Akap10, A-kinase anchoring protein 10, Rattus norvegicus

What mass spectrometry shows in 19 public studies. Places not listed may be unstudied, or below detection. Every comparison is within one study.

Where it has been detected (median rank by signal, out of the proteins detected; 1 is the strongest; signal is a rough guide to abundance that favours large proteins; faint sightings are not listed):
spinal cord  rank 1300 of 6700 (2 studies, 880 to 1800)
INS-1E cells  rank 3000 of 10000 (1 study)
frontal cortex  rank 2300 of 5800 (2 studies, 1500 to 3200)
nucleus accumbens  rank 2400 of 5900 (2 studies, 1800 to 3000)
cerebellum molecular layer  rank 2300 of 5100 (1 study)
hippocampus  rank 3300 of 8000 (3 studies, 3000 to 4700)
medial prefrontal cortex  rank 2600 of 4500 (1 study)
cerebellar white matter  rank 2900 of 4900 (1 study)
PC12 cells  rank 2600 of 3900 (1 study)
neurointermediate lobe of pituitary  rank 3700 of 7400 (2 studies, 3600 to 3800)
kidney  rank 4200 of 7600 (2 studies, 3400 to 5000)
primitive heart tube  rank 4500 of 7100 (1 study)
NR8383 cells  rank 4200 of 6000 (1 study)
bone marrow mesenchymal stromal cells  rank 4900 of 7300 (1 study)
heart primordium  rank 5000 of 7200 (1 study)

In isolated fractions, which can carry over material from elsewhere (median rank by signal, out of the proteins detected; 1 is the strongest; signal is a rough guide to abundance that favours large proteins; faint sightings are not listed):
INS-1E cells, cytoplasm  rank 1500 of 6800 (1 study)

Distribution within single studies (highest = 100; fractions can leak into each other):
fractions of INS-1E cells: cytoplasm 100, whole 36, nucleus 9, membranes 6

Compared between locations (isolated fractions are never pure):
Rattus norvegicus INS-1E cells | cytoplasm vs total lysate | 2× higher (n=3)
Rattus norvegicus INS-1E cells | membrane fraction vs total lysate | 6.8× lower (n=3)
Rattus norvegicus INS-1E cells | nucleus vs total lysate | 4.3× lower (n=3)